**Proteins in extracellular vesicles secreted by human MDA-MB-231 breast cancer cells (1 to 288 of 576)**

MDA-MB-231 is a triple-negative human breast cancer cell line with an invasive, mesenchymal-like character. Extracellular vesicles (exosomes) were collected from its culture medium, and their protein cargo was digested with trypsin and measured by label-free LC-MS/MS. Ecto-5'-nucleotidase (NT5E, also called CD73), which converts AMP to adenosine outside the cell, is of particular interest to this study's focus on purine metabolism.

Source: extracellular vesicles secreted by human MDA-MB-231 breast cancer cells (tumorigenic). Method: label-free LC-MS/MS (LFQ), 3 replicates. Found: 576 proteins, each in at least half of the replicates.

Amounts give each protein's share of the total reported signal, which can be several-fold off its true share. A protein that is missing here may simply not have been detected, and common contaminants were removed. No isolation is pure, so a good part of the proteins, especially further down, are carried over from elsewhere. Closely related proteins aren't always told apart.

- ACTB; 6.3%, annotated in: cytoplasm and cytoskeleton
- ANXA2/ANXA2P2; 2.8%, annotated in: secreted and extracellular space
- CALM3/CALM2/CALM1; 2.5%, annotated in: cytoplasm and cytoskeleton
- S100A6; 2.2%, annotated in: nucleus and cytoplasm
- H2BC18/H2BC21/H2BC11/…; 2%, annotated in: nucleus and chromosome
- CFL1; 1.7%, annotated in: nucleus and cytoplasm
- GAPDH; 1.7%, annotated in: cytoplasm and cytosol
- ITGB1; 1.7%, annotated in: cell membrane and cell projection
- ENO1; 1.7%, annotated in: cytoplasm and cell membrane
- H2AC20/H2AC18; 1.6%, annotated in: nucleus and chromosome
- PKM; 1.5%, annotated in: cytoplasm and nucleus
- LGALS3BP; 1.4%, annotated in: secreted and extracellular space
- EEF1A1/EEF1A1P5/EEF1A2; 1.4%, annotated in: cytoplasm and nucleus
- YWHAZ; 1.3%, annotated in: cytoplasm and melanosome
- NT5E; 1.2%, annotated in: cell membrane
- MARCKS; 1.2%, annotated in: cell membrane and cytoplasm
- ANXA5; 1.2%
- PFN1; 1.1%, annotated in: cytoplasm and cytoskeleton
- HSP90AB1; 0.99%, annotated in: cytoplasm and melanosome
- LDHA; 0.93%, annotated in: cytoplasm
- CLIC1; 0.92%, annotated in: nucleus and cytoplasm
- PTX3; 0.91%, annotated in: secreted
- YWHAE; 0.91%, annotated in: nucleus and cytoplasm
- S100A10; 0.88%
- H2AX/H2AC21/H2AC1; 0.87%, annotated in: nucleus and chromosome
- ANXA1; 0.83%, annotated in: nucleus and cytoplasm
- PGK1; 0.81%, annotated in: cytoplasm and cytosol
- H4C1; 0.79%, annotated in: nucleus and chromosome
- LGALS1; 0.78%, annotated in: secreted and extracellular space
- MFGE8; 0.78%, annotated in: membrane and secreted
- CD59; 0.77%, annotated in: cell membrane and secreted
- GNG12; 0.77%, annotated in: cell membrane
- TUBA1B; 0.75%, annotated in: cytoplasm and cytoskeleton
- TUBB; 0.69%, annotated in: cytoplasm and cytoskeleton
- UBA52/RPS27A/UBB/…; 0.68%, annotated in: cytoplasm and nucleus
- ATP1A1; 0.67%, annotated in: cell membrane and basolateral cell membrane
- ICAM1; 0.66%, annotated in: membrane
- ALDOA; 0.65%, annotated in: cytoplasm and myofibril
- GNB1; 0.64%
- ITGA3; 0.64%, annotated in: cell membrane and cell projection
- FN1; 0.61%, annotated in: secreted and extracellular space
- MSN; 0.61%, annotated in: cell membrane and cytoplasm
- RHOA; 0.61%, annotated in: cell membrane and cytoplasm
- EDIL3; 0.58%, annotated in: secreted
- BASP1; 0.57%, annotated in: cell membrane and cell projection
- ATP1B1; 0.56%, annotated in: cell membrane and apical cell membrane
- HSPA8; 0.53%, annotated in: cytoplasm and melanosome
- S100A11; 0.51%, annotated in: cytoplasm and nucleus
- ITGA2; 0.51%, annotated in: membrane
- TUBB4B/TUBB2B/TUBB2A; 0.5%, annotated in: cytoplasm and cytoskeleton
- CD81; 0.49%, annotated in: cell membrane and basolateral cell membrane
- CLTC; 0.47%, annotated in: cytoplasmic vesicle membrane and membrane
- PPIA; 0.45%, annotated in: cytoplasm and secreted
- MARCKSL1; 0.44%, annotated in: cytoplasm and cytoskeleton
- B2M; 0.44%, annotated in: secreted and cell surface
- SLC1A5; 0.4%, annotated in: cell membrane and melanosome
- TPI1; 0.4%, annotated in: cytoplasm
- CD9; 0.4%, annotated in: cell membrane and membrane
- YWHAB; 0.38%, annotated in: cytoplasm and melanosome
- PRDX1; 0.37%, annotated in: cytoplasm and melanosome
- RAB1A; 0.36%, annotated in: Golgi and endoplasmic reticulum
- TAGLN2; 0.36%
- RAC1/RAC3; 0.35%, annotated in: cell membrane and melanosome
- CD44; 0.34%, annotated in: cell membrane and cell projection
- DSTN; 0.33%
- CD151; 0.33%, annotated in: cell membrane
- CDC42; 0.33%, annotated in: cell membrane and cytoplasm
- RALA; 0.32%, annotated in: cell membrane and cleavage furrow
- CAP1; 0.3%, annotated in: cell membrane
- VCL; 0.3%, annotated in: cell membrane and cell junction
- ACTN4; 0.29%, annotated in: nucleus and cytoplasm
- FLNA; 0.29%, annotated in: cytoplasm and cell cortex
- GNB2; 0.29%, annotated in: cytoplasm and perinuclear region
- RHOC; 0.28%, annotated in: cell membrane and cleavage furrow
- NIBAN2; 0.28%, annotated in: cytoplasm and cytosol
- MVP; 0.28%, annotated in: cytoplasm and nucleus
- HLA-A; 0.27%, annotated in: cell membrane and endoplasmic reticulum
- H3C15; 0.27%, annotated in: nucleus and chromosome
- S100A4; 0.27%, annotated in: secreted and nucleus
- TLN1; 0.27%, annotated in: cell projection and ruffle membrane
- VIM; 0.27%, annotated in: cytoplasm and cytoskeleton
- YWHAQ; 0.27%, annotated in: cytoplasm
- BSG; 0.25%, annotated in: melanosome and cell membrane
- PDCD6IP; 0.25%, annotated in: cytoplasm and cytosol
- ANXA6; 0.25%, annotated in: cytoplasm and melanosome
- GDI2; 0.24%, annotated in: cytoplasm and membrane
- SLC16A3; 0.24%, annotated in: cell membrane and basolateral cell membrane
- GNAI2; 0.24%, annotated in: cytoplasm and cytoskeleton
- ARHGDIA; 0.23%, annotated in: cytoplasm
- LDHB; 0.23%, annotated in: cytoplasm and mitochondrion
- TXN; 0.23%, annotated in: nucleus and cytoplasm
- NAMPT; 0.23%, annotated in: nucleus and cytoplasm
- MYH9; 0.23%, annotated in: cytoplasm and cytoskeleton
- ADGRE5; 0.23%, annotated in: cell membrane and secreted
- PGAM1; 0.22%
- PPP2R1A; 0.22%, annotated in: cytoplasm and nucleus
- GNAS; 0.22%, annotated in: cell membrane and apical cell membrane
- ITGB4; 0.22%, annotated in: cell membrane and cell junction
- F3; 0.22%, annotated in: membrane and secreted
- MYADM; 0.21%, annotated in: membrane
- AGRN; 0.21%, annotated in: secreted and extracellular space
- CTNNA1; 0.21%, annotated in: cytoplasm and cytoskeleton
- ITGA6; 0.21%, annotated in: cell membrane
- UBE2N; 0.2%, annotated in: nucleus and cytoplasm
- CD47; 0.2%, annotated in: cell membrane
- MIF; 0.2%, annotated in: secreted and cytoplasm
- FLNB; 0.2%, annotated in: cytoplasm and cell cortex
- HSPG2; 0.2%, annotated in: secreted and extracellular space
- ARF1/ARF3; 0.2%, annotated in: Golgi and synapse
- COL18A1; 0.2%, annotated in: secreted and extracellular space
- HLA-DRA; 0.2%, annotated in: cell membrane and endoplasmic reticulum
- S100A13; 0.2%, annotated in: cytoplasm and secreted
- HLA-B; 0.2%, annotated in: cell membrane and endoplasmic reticulum
- CD55; 0.19%, annotated in: cell membrane and secreted
- SLC3A2; 0.19%, annotated in: apical cell membrane and cell membrane
- YWHAG; 0.19%, annotated in: cytoplasm and cytosol
- RAC2; 0.19%, annotated in: cytoplasm
- SDCBP; 0.18%, annotated in: cell junction and focal adhesion
- MYO1C; 0.18%, annotated in: cytoplasm and nucleus
- LAMA5; 0.17%, annotated in: secreted and extracellular space
- ATP2B4; 0.17%, annotated in: cell membrane and cell projection
- ENPP1; 0.17%, annotated in: cell membrane and basolateral cell membrane
- VAT1; 0.17%, annotated in: cytoplasm and mitochondrion
- TGM2; 0.17%, annotated in: cytoplasm and cytosol
- SLC2A1; 0.16%, annotated in: cell membrane and melanosome
- RPL11; 0.16%, annotated in: nucleus and nucleolus
- NDRG1; 0.16%, annotated in: cytoplasm and cytosol
- MELTF; 0.16%, annotated in: cell membrane
- HSPA1B/HSPA1A; 0.16%, annotated in: cytoplasm and cytoskeleton
- TIMP1; 0.16%, annotated in: secreted
- CD82; 0.15%, annotated in: cell membrane and cytoplasmic vesicle
- PGLS; 0.15%, annotated in: cytoplasm
- IPO5; 0.15%, annotated in: cytoplasm and nucleus
- RRAS; 0.15%, annotated in: cell membrane
- EHD1; 0.15%, annotated in: recycling endosome membrane and early endosome membrane
- MUC5AC; 0.15%, annotated in: secreted
- CUTA; 0.15%
- AHNAK; 0.15%, annotated in: nucleus
- PRDX6; 0.14%, annotated in: cytoplasm and lysosome
- EEF2; 0.14%, annotated in: cytoplasm and nucleus
- PPP1CB/PPP1CC/PPP1CA; 0.14%, annotated in: cytoplasm and nucleus
- EZR; 0.14%, annotated in: apical cell membrane and cell projection
- IQGAP1; 0.14%, annotated in: cell membrane and nucleus
- EPHA2; 0.14%, annotated in: cell membrane and cell projection
- TPD52L2; 0.14%
- RAP1A; 0.14%, annotated in: cell membrane and cytoplasm
- CDCP1; 0.13%, annotated in: cell membrane and secreted
- PRDX2; 0.13%, annotated in: cytoplasm
- RAB6A/RAB6B; 0.13%, annotated in: Golgi and cytoplasmic vesicle
- MMP1; 0.13%, annotated in: secreted and extracellular space
- H2AZ2/H2AZ1; 0.12%, annotated in: nucleus and chromosome
- HSP90AA1; 0.12%, annotated in: nucleus and cytoplasm
- CDC37; 0.12%, annotated in: cytoplasm
- GPRC5A; 0.12%, annotated in: cell membrane and cytoplasmic vesicle membrane
- FTH1; 0.12%, annotated in: cytoplasm and lysosome
- KPNB1; 0.12%, annotated in: cytoplasm and nucleus
- YWHAH; 0.12%
- NRAS/KRAS/HRAS; 0.12%, annotated in: cell membrane and Golgi
- RAN; 0.12%, annotated in: nucleus and cytoplasm
- LAMB2; 0.12%, annotated in: secreted and extracellular space
- NME1; 0.11%, annotated in: cytoplasm and nucleus
- LAMB1; 0.11%, annotated in: secreted and extracellular space
- SDC4; 0.11%, annotated in: membrane and secreted
- ERBIN; 0.11%, annotated in: cell junction and hemidesmosome
- CNN3; 0.11%
- VCP; 0.11%, annotated in: cytoplasm and cytosol
- CCT4; 0.11%, annotated in: cytoplasm and melanosome
- HPCAL1/HPCA; 0.11%, annotated in: membrane
- PLS3; 0.11%, annotated in: cytoplasm
- MCAM; 0.11%, annotated in: membrane
- ITGAV; 0.11%, annotated in: cell membrane and cell junction
- MYOF; 0.11%, annotated in: cell membrane and nucleus
- RAB5C; 0.11%, annotated in: cell membrane and early endosome membrane
- GSTP1; 0.11%, annotated in: cytoplasm and mitochondrion
- THBS1; 0.11%, annotated in: secreted and cell surface
- SERPINB6; 0.11%, annotated in: cytoplasm
- CCT2; 0.1%, annotated in: cytoplasm
- EEF1G; 0.1%
- ACSL4; 0.1%, annotated in: mitochondrion and peroxisome
- CPNE1; 0.1%, annotated in: nucleus and cytoplasm
- AP2B1; 0.1%, annotated in: cell membrane and membrane
- RP2; 0.1%, annotated in: cell membrane and cell projection
- ACTN1; 0.1%, annotated in: cytoplasm and cytoskeleton
- SPTAN1; 0.1%, annotated in: cytoplasm and cytoskeleton
- PCBP1; 0.099%, annotated in: nucleus and cytoplasm
- MYL6; 0.099%
- GSN; 0.099%, annotated in: cytoplasm and cytoskeleton
- RPLP0/RPLP0P6; 0.098%, annotated in: nucleus and cytoplasm
- RAB7A; 0.097%, annotated in: cytoplasmic vesicle and phagosome membrane
- ANXA4; 0.096%, annotated in: zymogen granule membrane
- NCSTN; 0.093%, annotated in: membrane and cytoplasmic vesicle membrane
- GNA11; 0.093%, annotated in: cell membrane and cytoplasm
- CAPZA1; 0.093%, annotated in: cytoplasm and cytoskeleton
- CLDN4; 0.092%, annotated in: cell junction and tight junction
- RAP1B/RAP1BL; 0.092%, annotated in: cell membrane and cytoplasm
- ITGA5; 0.092%, annotated in: cell membrane and cell junction
- LAMC1; 0.092%, annotated in: secreted and extracellular space
- GNG5; 0.091%, annotated in: cell membrane
- UBA1; 0.09%, annotated in: cytoplasm and mitochondrion
- EEF1D; 0.09%, annotated in: nucleus
- NPEPPS; 0.09%, annotated in: cytoplasm and cytosol
- ATP2B1; 0.089%, annotated in: cell membrane and basolateral cell membrane
- PEBP1; 0.089%, annotated in: cytoplasm
- HSPA5; 0.088%, annotated in: endoplasmic reticulum and melanosome
- CAPN2; 0.088%, annotated in: cytoplasm and cell membrane
- LMNA; 0.087%, annotated in: nucleus and nucleoplasm
- RAB11B; 0.086%, annotated in: recycling endosome membrane and cytoplasmic vesicle
- S100A16; 0.086%, annotated in: nucleus and nucleolus
- TCP1; 0.086%, annotated in: cytoplasm and cytosol
- CLIC4; 0.086%, annotated in: cytoplasm and cytoskeleton
- MOB1A/MOB1B; 0.086%
- ARF4; 0.086%, annotated in: Golgi and membrane
- RFTN1; 0.085%, annotated in: cell membrane and cytoplasm
- EEF1B2; 0.084%
- BZW1; 0.083%
- ATP1B3; 0.082%, annotated in: apical cell membrane and basolateral cell membrane
- CCT3; 0.082%, annotated in: cytoplasm
- SFN; 0.082%, annotated in: cytoplasm and nucleus
- RPS5; 0.081%, annotated in: cytoplasm and nucleus
- GSTO1; 0.08%, annotated in: cytoplasm and cytosol
- CNDP2; 0.08%, annotated in: cytoplasm
- TPM4; 0.079%, annotated in: cytoplasm and cytoskeleton
- SERPINB1; 0.078%, annotated in: secreted and cytoplasm
- TKT; 0.077%
- GPI; 0.077%, annotated in: cytoplasm and secreted
- CMTM6; 0.077%, annotated in: cell membrane and early endosome membrane
- NUDCD1; 0.075%, annotated in: cytoplasm and nucleus
- GNAI3; 0.075%, annotated in: cytoplasm and cell membrane
- DYNC1H1; 0.075%, annotated in: cytoplasm and cytoskeleton
- ANXA3; 0.075%
- PODXL; 0.074%, annotated in: apical cell membrane and cell projection
- CD58; 0.074%, annotated in: cell membrane
- CAPNS1; 0.074%, annotated in: cytoplasm and cell membrane
- NACA; 0.074%, annotated in: cytoplasm and nucleus
- CCT8; 0.074%, annotated in: cytoplasm and cytoskeleton
- GGT1/GGT3P/GGT2P; 0.074%, annotated in: cell membrane
- CFL2; 0.074%, annotated in: nucleus and cytoplasm
- PARK7; 0.073%, annotated in: cell membrane and cytoplasm
- PLAT; 0.072%, annotated in: secreted and extracellular space
- LOXL2; 0.072%, annotated in: secreted and extracellular space
- ARF6; 0.072%, annotated in: cytoplasm and cytosol
- LAMP1; 0.072%, annotated in: lysosome and endosome membrane
- WDR1; 0.072%, annotated in: cytoplasm and cytoskeleton
- PSME1; 0.072%
- RTN4; 0.072%, annotated in: endoplasmic reticulum and cell membrane
- CCT6A; 0.071%, annotated in: cytoplasm
- SEPTIN9; 0.071%, annotated in: cytoplasm and cytoskeleton
- RAP2B/RAP2A; 0.071%, annotated in: recycling endosome membrane
- EIF5A/EIF5AL1; 0.07%, annotated in: cytoplasm and nucleus
- ITGB5; 0.07%, annotated in: cell membrane
- RNH1; 0.07%, annotated in: cytoplasm and nucleus
- PTMA; 0.069%, annotated in: nucleus
- TACSTD2; 0.069%, annotated in: membrane
- PLEC; 0.069%, annotated in: cytoplasm and cytoskeleton
- NPM1; 0.068%, annotated in: nucleus and nucleolus
- P4HB; 0.067%, annotated in: endoplasmic reticulum and melanosome
- PHPT1; 0.066%, annotated in: cytoplasm
- CTNNB1; 0.066%, annotated in: cytoplasm and nucleus
- ARPC5; 0.066%, annotated in: cytoplasm and cytoskeleton
- CNP; 0.066%, annotated in: membrane and melanosome
- FERMT2; 0.065%, annotated in: cytoplasm and cell cortex
- MAPRE1; 0.065%, annotated in: cytoplasm and cytoskeleton
- CD276; 0.065%, annotated in: membrane
- PFDN5; 0.065%, annotated in: nucleus and cytoplasm
- CAPG; 0.065%, annotated in: nucleus and cytoplasm
- CCT7; 0.064%, annotated in: cytoplasm
- RPLP2; 0.064%
- RAB1B/RAB1C; 0.064%, annotated in: cytoplasm and membrane
- VPS35; 0.064%, annotated in: cytoplasm and membrane
- CAV1; 0.063%, annotated in: Golgi and cell membrane
- CCT5; 0.063%, annotated in: cytoplasm and cytoskeleton
- UBE2V1; 0.061%, annotated in: nucleus
- SERPINB9; 0.059%, annotated in: cytoplasm
- HSP90B1; 0.059%, annotated in: endoplasmic reticulum and sarcoplasmic reticulum lumen
- PAICS; 0.059%
- RPL18; 0.058%, annotated in: cytoplasm and cytosol
- AHCY; 0.058%, annotated in: cytoplasm and melanosome
- TUBA1C; 0.058%, annotated in: cytoplasm and cytoskeleton
- CSE1L; 0.058%, annotated in: cytoplasm and nucleus
- CTSD; 0.058%, annotated in: lysosome and melanosome
- H1-2/H1-3; 0.057%, annotated in: nucleus and chromosome
- FMNL1; 0.057%, annotated in: cytoplasm and cell membrane
- CTNND1; 0.057%, annotated in: cell junction and adherens junction
- PLXNA1; 0.056%, annotated in: cell membrane
- MDH1; 0.056%, annotated in: cytoplasm and cytosol
- MYL12A/MYL12B/MYL9; 0.056%
- PTPRJ; 0.056%, annotated in: cell membrane and cell projection
- EGFR; 0.055%, annotated in: cell membrane and endoplasmic reticulum

Besides abundant cytoskeletal and glycolytic proteins, the vesicles carry integrins (ITGB1, ITGA2, ITGA3), the tetraspanin CD81, lactadherin (MFGE8) and galectin-3-binding protein. NT5E ranks among the most abundant proteins. Several core histones are also prominent; these are often found in vesicle preparations and may partly reflect co-isolated chromatin or material from dying cells.